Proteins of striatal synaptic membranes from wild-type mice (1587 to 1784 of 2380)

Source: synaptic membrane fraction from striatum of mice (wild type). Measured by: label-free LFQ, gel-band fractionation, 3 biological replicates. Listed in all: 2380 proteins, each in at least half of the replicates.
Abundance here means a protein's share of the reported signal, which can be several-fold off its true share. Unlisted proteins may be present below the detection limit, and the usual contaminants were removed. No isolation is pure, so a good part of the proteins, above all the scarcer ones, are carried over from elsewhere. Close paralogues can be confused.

rank,gene,protein_name,share (ppm),seen_in,usual_location
1587,Kcna6,Potassium voltage-gated channel subfamily A member 6,18,3/3,cell membrane
1588,Iba57,"Iron-sulfur cluster assembly factor IBA57, mitochondrial",18,3/3,mitochondrion
1589,Cul5,Cullin-5,18,3/3,nucleus
1590,Tamm41,"Phosphatidate cytidylyltransferase, mitochondrial",18,3/3,mitochondrion
1591,Map2k4,Dual specificity mitogen-activated protein kinase kinase 4,18,3/3,cytoplasm and nucleus
1592,Ppt1,Palmitoyl-protein thioesterase 1,18,3/3,lysosome and secreted
1593,Rheb,GTP-binding protein Rheb,18,2/3,endomembrane system and lysosome
1594,Adgrg1,Adhesion G-protein coupled receptor G1,18,3/3,cell membrane and secreted
1595,Gsr,"Glutathione reductase, mitochondrial",18,3/3,mitochondrion and cytoplasm
1596,Rab23,Ras-related protein Rab-23,17,3/3,cell membrane and cytoplasm
1597,Rpl7,Large ribosomal subunit protein uL30,17,3/3,cytoplasm
1598,Pmpcb,Mitochondrial-processing peptidase subunit beta,17,3/3,mitochondrion
1599,Clmn,Calmin,17,3/3,membrane and cytoplasm
1600,Nap1l1,Nucleosome assembly protein 1-like 1,17,3/3,nucleus and cytoplasm
1601,Snta1,Alpha-1-syntrophin,17,3/3,cell membrane and sarcolemma
1602,Cldn10,Claudin-10,17,2/3,cell junction and tight junction
1603,Gars1,Glycine--tRNA ligase,17,3/3,cytoplasm and mitochondrion
1604,Tfam,"Transcription factor A, mitochondrial",17,2/3,mitochondrion and nucleus
1605,Kif1a,Kinesin-like protein KIF1A,17,3/3,cytoplasm and cytoskeleton
1606,Usp14,Ubiquitin carboxyl-terminal hydrolase 14,17,3/3,cytoplasm and cell membrane
1607,mt-Nd2,NADH-ubiquinone oxidoreductase chain 2,17,3/3,mitochondrion
1608,Gde1,Glycerophosphodiester phosphodiesterase 1,17,3/3,cell membrane and cytoplasmic vesicle membrane
1609,Tmed10,Transmembrane emp24 domain-containing protein 10,17,2/3,endoplasmic reticulum and Golgi
1610,Nt5e,5'-nucleotidase,17,3/3,cell membrane
1611,Chchd2,Coiled-coil-helix-coiled-coil-helix domain-containing protein 2,17,2/3,nucleus and mitochondrion
1612,Pls3,Plastin-3,17,3/3,cytoplasm
1613,Igsf9b,Protein turtle homolog B,17,3/3,cell membrane and postsynaptic cell membrane
1614,Pacsin2,Protein kinase C and casein kinase substrate in neurons protein 2,17,3/3,cytoplasm and cytoskeleton
1615,Ttc9,Tetratricopeptide repeat protein 9A,17,3/3,
1616,Abi1,Abl interactor 1,17,3/3,cytoplasm and nucleus
1617,Gfer,FAD-linked sulfhydryl oxidase ALR,17,3/3,mitochondrion
1618,Lama3,Laminin subunit alpha-3,17,2/3,secreted and extracellular space
1619,Shmt2,"Serine hydroxymethyltransferase, mitochondrial",17,3/3,mitochondrion and cytoplasm
1620,Glrx3,Glutaredoxin-3,17,3/3,cytoplasm and cytosol
1621,Ipo7,Importin-7,17,3/3,cytoplasm and nucleus
1622,Dmd,Dystrophin,17,3/3,cell membrane and sarcolemma
1623,Stx4,Syntaxin-4,17,3/3,cell membrane and cell projection
1624,Adam11,Disintegrin and metalloproteinase domain-containing protein 11,17,3/3,presynaptic cell membrane and perikaryon
1625,Acat2,"Acetyl-CoA acetyltransferase, cytosolic",17,3/3,cytoplasm and cytosol
1626,Gas7,Growth arrest-specific protein 7,17,3/3,cytoplasm
1627,C1qtnf4,Complement C1q tumor necrosis factor-related protein 4,16,3/3,secreted
1628,Abhd6,Monoacylglycerol lipase ABHD6,16,3/3,late endosome membrane and lysosome
1629,Mapre2,Microtubule-associated protein RP/EB family member 2,16,3/3,cytoplasm and cytoskeleton
1630,Lrrtm3,Leucine-rich repeat transmembrane neuronal protein 3,16,3/3,cell membrane and postsynaptic cell membrane
1631,Itgb1,Integrin beta-1,16,3/3,cell membrane and cell projection
1632,Tiprl,TIP41-like protein,16,3/3,cytoplasm
1633,Tmem35a,Novel acetylcholine receptor chaperone,16,3/3,peroxisome and cytoplasmic vesicle
1634,Dync1i1,Cytoplasmic dynein 1 intermediate chain 1,16,3/3,cytoplasm and chromosome
1635,Slc10a4,Sodium/bile acid cotransporter 4,16,3/3,cell membrane
1636,Rmdn1,Regulator of microtubule dynamics protein 1,16,2/3,cytoplasm and cytoskeleton
1637,Itfg1,T-cell immunomodulatory protein,16,3/3,secreted and membrane
1638,Scarb2,Lysosome membrane protein 2,16,3/3,lysosome
1639,Csnk1a1,Casein kinase I isoform alpha,16,3/3,cytoplasm and cytoskeleton
1640,Nlrx1,NLR family member X1,16,3/3,mitochondrion
1641,Psmc5,26S proteasome regulatory subunit 8,16,2/3,cytoplasm and nucleus
1642,Ap3s2,AP-3 complex subunit sigma-2,16,3/3,Golgi and cytoplasmic vesicle membrane
1643,Ranbp1,Ran-specific GTPase-activating protein,16,3/3,
1644,Prkcsh,Glucosidase 2 subunit beta,16,3/3,endoplasmic reticulum
1645,Serpinb6,Serpin B6,16,3/3,cytoplasm
1646,Mrps23,Small ribosomal subunit protein mS23,16,3/3,mitochondrion
1647,Arhgap44,Rho GTPase-activating protein 44,16,3/3,cell projection and dendritic spine
1648,Dtymk,Thymidylate kinase,16,3/3,
1649,Stub1,E3 ubiquitin-protein ligase CHIP,16,3/3,cytoplasm and nucleus
1650,Hspa2,Heat shock-related 70 kDa protein 2,16,3/3,cytoplasm and cytoskeleton
1651,Scn3b,Sodium channel regulatory subunit beta-3,16,3/3,cell membrane
1652,Nbea,Neurobeachin,16,3/3,membrane and endomembrane system
1653,Suox,"Sulfite oxidase, mitochondrial",16,3/3,mitochondrion
1654,Itsn1,Intersectin-1,16,3/3,endomembrane system and synapse
1655,Them6,Protein THEM6,16,2/3,secreted
1656,Prr7,Proline-rich protein 7,16,3/3,cell membrane and postsynaptic cell membrane
1657,Cops7a,COP9 signalosome complex subunit 7a,16,3/3,cytoplasm and nucleus
1658,Gstz1,Maleylacetoacetate isomerase,16,2/3,cytoplasm
1659,Gnb4,Guanine nucleotide-binding protein subunit beta-4,16,2/3,
1660,Srgap3,SLIT-ROBO Rho GTPase-activating protein 3,16,3/3,
1661,Tpd52,Tumor protein D52,16,3/3,
1662,Erp29,Endoplasmic reticulum resident protein 29,16,3/3,endoplasmic reticulum and melanosome
1663,Dtna,Dystrobrevin alpha,16,3/3,cytoplasm and synapse
1664,Kalrn,Kalirin,16,3/3,cytoplasm and cytoskeleton
1665,Tbc1d24,TBC1 domain family member 24,16,3/3,cell membrane and cytoplasm
1666,Stx6,Syntaxin-6,16,3/3,Golgi and recycling endosome membrane
1667,Emc2,ER membrane protein complex subunit 2,16,3/3,endoplasmic reticulum
1668,Mpst,3-mercaptopyruvate sulfurtransferase,16,3/3,cytoplasm and mitochondrion
1669,Rps17,Small ribosomal subunit protein eS17,15,3/3,cytoplasm and nucleus
1670,Kctd8,BTB/POZ domain-containing protein KCTD8,15,3/3,presynaptic cell membrane and postsynaptic cell membrane
1671,Jam2,Junctional adhesion molecule B,15,3/3,cell membrane and cell junction
1672,Snx12,Sorting nexin-12,15,2/3,membrane
1673,Psmc6,26S proteasome regulatory subunit 10B,15,3/3,cytoplasm and nucleus
1674,Nras,GTPase NRas,15,2/3,cell membrane and Golgi
1675,Ncln,BOS complex subunit NCLN,15,3/3,endoplasmic reticulum
1676,Eif2s1,Eukaryotic translation initiation factor 2 subunit 1,15,3/3,cytoplasm and stress granule
1677,Spata2l,Spermatogenesis-associated protein 2-like protein,15,3/3,
1678,Dtd2,D-aminoacyl-tRNA deacylase 2,15,2/3,cytoplasm
1679,Fbxl16,F-box/LRR-repeat protein 16,15,3/3,
1680,Sipa1l1,Signal-induced proliferation-associated 1-like protein 1,15,3/3,cytoplasm and cytoskeleton
1681,Kcnip2,A-type potassium channel modulatory protein KCNIP2,15,3/3,cell membrane
1682,Myh14,Myosin-14,15,3/3,
1683,Slc25a14,Brain mitochondrial carrier protein 1,15,2/3,mitochondrion
1684,Comt,Catechol O-methyltransferase,15,2/3,cytoplasm and cell membrane
1685,Mlycd,"Malonyl-CoA decarboxylase, mitochondrial",15,3/3,cytoplasm and mitochondrion
1686,Cnnm1,Metal transporter CNNM1,15,3/3,cell membrane
1687,Rgs8,Regulator of G-protein signaling 8,15,3/3,cell membrane and membrane
1688,Trim3,Tripartite motif-containing protein 3,15,3/3,cytoplasm and early endosome
1689,Sorbs2,Sorbin and SH3 domain-containing protein 2,15,3/3,cytoplasm and perinuclear region
1690,Nif3l1,NIF3-like protein 1,15,3/3,cytoplasm and nucleus
1691,Akr7a2,Aflatoxin B1 aldehyde reductase member 2,15,3/3,mitochondrion and Golgi
1692,Prep,Prolyl endopeptidase,15,3/3,cytoplasm
1693,Agpat3,1-acyl-sn-glycerol-3-phosphate acyltransferase gamma,15,3/3,endoplasmic reticulum and nucleus
1694,Vta1,Vacuolar protein sorting-associated protein VTA1 homolog,15,3/3,cytoplasm and endosome membrane
1695,Paics,Bifunctional phosphoribosylaminoimidazole carboxylase/phosphoribosylaminoimidazole succinocarboxamide synthetase,15,3/3,
1696,Iqsec3,IQ motif and SEC7 domain-containing protein 3,15,3/3,cytoplasm and postsynaptic density
1697,Fkbp4,Peptidyl-prolyl cis-trans isomerase FKBP4,15,3/3,cytoplasm and cytosol
1698,Gspt1/Gspt2,Eukaryotic peptide chain release factor GTP-binding subunit ERF3A,15,3/3,
1699,Ufc1,Ubiquitin-fold modifier-conjugating enzyme 1,15,2/3,
1700,Adgrl2,Adhesion G protein-coupled receptor L2,15,3/3,postsynaptic cell membrane
1701,Lnpk,Endoplasmic reticulum junction formation protein lunapark,14,3/3,endoplasmic reticulum
1702,Itgb8,Integrin beta-8,14,3/3,cell membrane
1703,Wdr47,WD repeat-containing protein 47,14,3/3,cytoplasm and cytoskeleton
1704,Pcbp2/Pcbp3,Poly(rC)-binding protein 2,14,3/3,nucleus and cytoplasm
1705,Mccc1,"Methylcrotonoyl-CoA carboxylase subunit alpha, mitochondrial",14,3/3,mitochondrion
1706,Bcas1,Breast carcinoma-amplified sequence 1 homolog,14,3/3,cytoplasm
1707,Mblac2,Acyl-coenzyme A thioesterase MBLAC2,14,2/3,endoplasmic reticulum and cell membrane
1708,Dmac2l,"ATP synthase subunit s, mitochondrial",14,2/3,mitochondrion
1709,Ppif,"Peptidyl-prolyl cis-trans isomerase F, mitochondrial",14,2/3,mitochondrion
1710,Actr1a,Alpha-centractin,14,3/3,cytoplasm and cytoskeleton
1711,Sars2,"Serine--tRNA ligase, mitochondrial",14,3/3,mitochondrion
1712,Hcn1,Potassium/sodium hyperpolarization-activated cyclic nucleotide-gated channel 1,14,3/3,cell membrane
1713,Dmtn,Dematin,14,3/3,cytoplasm and cytosol
1714,Rdh13,Retinol dehydrogenase 13,14,3/3,mitochondrion
1715,Wfs1,Wolframin,14,3/3,endoplasmic reticulum and cytoplasmic vesicle
1716,Ncan,Neurocan core protein,14,3/3,secreted
1717,Eif4b,Eukaryotic translation initiation factor 4B,14,3/3,
1718,Ipo5,Importin-5,14,3/3,cytoplasm and nucleus
1719,Rps9,Small ribosomal subunit protein uS4,14,2/3,cytoplasm and nucleus
1720,Plxna2,Plexin-A2,14,3/3,cell membrane
1721,Lrrc59,Leucine-rich repeat-containing protein 59,14,3/3,microsome membrane and endoplasmic reticulum
1722,Uso1,General vesicular transport factor p115,14,3/3,cytoplasm and cytosol
1723,Nipsnap3b,Protein NipSnap homolog 3B,14,2/3,cytoplasm and cytosol
1724,Cacna1c,Voltage-dependent L-type calcium channel subunit alpha-1C,14,3/3,cell membrane and sarcolemma
1725,Coa7,Cytochrome c oxidase assembly factor 7,14,2/3,mitochondrion
1726,M6pr,Cation-dependent mannose-6-phosphate receptor,14,3/3,lysosome
1727,Crk,Adapter molecule crk,14,3/3,cytoplasm and cell membrane
1728,Mark1,Serine/threonine-protein kinase MARK1,14,3/3,cell membrane and cytoplasm
1729,Faim2,Protein lifeguard 2,14,3/3,cell membrane and membrane raft
1730,Cdk17,Cyclin-dependent kinase 17,14,3/3,
1731,Nckipsd,NCK-interacting protein with SH3 domain,14,3/3,nucleus
1732,Cpne9,Copine-9,14,3/3,
1733,Cbr3,Carbonyl reductase [NADPH] 3,14,3/3,cytoplasm
1734,Ccdc90b,"Coiled-coil domain-containing protein 90B, mitochondrial",14,2/3,mitochondrion
1735,Rell1,RELT-like protein 1,14,3/3,cell membrane
1736,Tnik,Traf2 and NCK-interacting protein kinase,14,3/3,nucleus and cytoplasm
1737,Olfm2,Noelin-2,14,3/3,secreted and synapse
1738,Erp44,Endoplasmic reticulum resident protein 44,14,3/3,endoplasmic reticulum
1739,Cttnbp2,Cortactin-binding protein 2,14,3/3,cytoplasm and cell cortex
1740,Erc1,ELKS/Rab6-interacting/CAST family member 1,14,3/3,cytoplasm and cytoskeleton
1741,Kbtbd11,Kelch repeat and BTB domain-containing protein 11,14,3/3,
1742,Pgp,Glycerol-3-phosphate phosphatase,14,3/3,
1743,Ephb2,Ephrin type-B receptor 2,14,3/3,cell membrane and cell projection
1744,Psmd12,26S proteasome non-ATPase regulatory subunit 12,14,3/3,
1745,Ergic1,Endoplasmic reticulum-Golgi intermediate compartment protein 1,13,2/3,endoplasmic reticulum and Golgi
1746,Slc13a5,Na(+)/citrate cotransporter,13,3/3,cell membrane
1747,Dag1,Dystroglycan 1,13,3/3,secreted and extracellular space
1748,Mrps27,Small ribosomal subunit protein mS27,13,3/3,cytoplasm and mitochondrion
1749,Stk32c,Serine/threonine-protein kinase 32C,13,3/3,
1750,Anxa2,Annexin A2,13,3/3,secreted and extracellular space
1751,Mmaa,"Methylmalonic aciduria type A homolog, mitochondrial",13,2/3,mitochondrion and cytoplasm
1752,Cops6,COP9 signalosome complex subunit 6,13,3/3,cytoplasm and nucleus
1753,Cdc37,Hsp90 co-chaperone Cdc37,13,3/3,cytoplasm
1754,Kiaa1549,UPF0606 protein KIAA1549,13,3/3,membrane and cell projection
1755,Relch,RAB11-binding protein RELCH,13,3/3,recycling endosome and Golgi
1756,Adh5,Alcohol dehydrogenase class-3,13,3/3,cytoplasm
1757,Elfn1,Protein ELFN1,13,3/3,membrane and cell projection
1758,Gmpr,GMP reductase 1,13,3/3,
1759,Aldh4a1,"Delta-1-pyrroline-5-carboxylate dehydrogenase, mitochondrial",13,3/3,mitochondrion
1760,Brsk1,Serine/threonine-protein kinase BRSK1,13,3/3,cytoplasm and nucleus
1761,Sema4a,Semaphorin-4A,13,3/3,cell membrane
1762,Shisa6,Protein shisa-6,13,3/3,postsynaptic density membrane
1763,Iglon5,IgLON family member 5,13,3/3,secreted
1764,Afdn,Afadin,13,3/3,cell junction and adherens junction
1765,Wars1,"Tryptophan--tRNA ligase, cytoplasmic",13,3/3,cytoplasm
1766,Syt5,Synaptotagmin-5,13,3/3,cytoplasmic vesicle and secretory vesicle
1767,Acad8,"Isobutyryl-CoA dehydrogenase, mitochondrial",13,3/3,mitochondrion
1768,Aqp1,Aquaporin-1,13,2/3,cell membrane
1769,Adsl,Adenylosuccinate lyase,13,3/3,
1770,Pex5l,PEX5-related protein,13,3/3,cytoplasm and membrane
1771,Impact,Protein IMPACT,13,3/3,cytoplasm
1772,Psmd8,26S proteasome non-ATPase regulatory subunit 8,13,3/3,
1773,Eipr1,EARP and GARP complex-interacting protein 1,13,3/3,Golgi
1774,Pip4p1,"Type 1 phosphatidylinositol 4,5-bisphosphate 4-phosphatase",13,3/3,late endosome membrane and lysosome
1775,Tmem9,Proton-transporting V-type ATPase complex assembly regulator TMEM9,13,3/3,lysosome and late endosome membrane
1776,Ntng1,Netrin-G1,13,3/3,cell membrane
1777,Sugt1,Protein SGT1 homolog,13,3/3,cytoplasm and nucleus
1778,Cacybp,Calcyclin-binding protein,13,2/3,nucleus and cytoplasm
1779,Dclk2,Serine/threonine-protein kinase DCLK2,13,3/3,cytoplasm and cytoskeleton
1780,Stk39,STE20/SPS1-related proline-alanine-rich protein kinase,13,3/3,cytoplasm and nucleus
1781,Eri3,ERI1 exoribonuclease 3,13,2/3,
1782,Arhgef7,Rho guanine nucleotide exchange factor 7,13,3/3,cell junction and focal adhesion
1783,Mcur1,Mitochondrial calcium uniporter regulator 1,13,2/3,mitochondrion
1784,Cygb,Cytoglobin,13,2/3,cytoplasm and nucleus